cpr-9 – Peptidase C1A papain C-terminal domain-containing protein in Caenorhabditis elegans

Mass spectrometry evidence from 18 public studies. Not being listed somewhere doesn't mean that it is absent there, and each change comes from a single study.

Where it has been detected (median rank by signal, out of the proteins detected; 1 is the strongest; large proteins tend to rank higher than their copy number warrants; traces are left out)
intestine [rank 430 of 2100 (1 study)]
L4 larva [rank 530 of 1700 (1 study)]
whole organism [rank 860 of 4300 (4 studies, 490 to 1100)]
whole worm [rank 610 of 1400 (1 study)]
whole animal [rank 1200 of 5000 (3 studies, 510 to 1300)]
whole body [rank 600 of 1200 (5 studies, 330 to 770)]
adult worm [rank 850 of 2100 (1 study)]
young adult [rank 660 of 1100 (1 study)]
gonad [rank 1500 of 2500 (1 study)]

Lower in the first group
adult day 10 vs adult day 1 [single whole adult Caenorhabditis elegans worms]: 1.6-fold (n=10)
adult day 10 vs adult day 5 [single whole adult Caenorhabditis elegans worms]: 2-fold (n=10)
tent-5(tm3504) mutant vs wild type [whole L4 larvae of Caenorhabditis elegans]: 1.5-fold (n=8)
day 6 vs day 0, wild type [insoluble protein aggregates from Caenorhabditis elegans]: quantified only in wt D0 (n=3)
200 µg/mL silica nanoparticles vs water mock control [whole 4-day-old adult Caenorhabditis elegans EG1285 unc-47p::GFP GABAergic reporter worms]: 4.1-fold (n=6)
metformin (100 mM) vs untreated, in wild-type worms [whole wild-type Caenorhabditis elegans worms grown on E. coli]: 2.7-fold (n=3)

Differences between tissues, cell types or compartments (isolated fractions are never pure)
gonad vs intestine, single-worm tissue [Caenorhabditis elegans]: 14-fold lower (n=6)
gonad vs intestine, tissue pooled from five worms [Caenorhabditis elegans]: 12-fold lower (n=4)
gonad vs intestine [Caenorhabditis elegans]: 10-fold lower (n=3)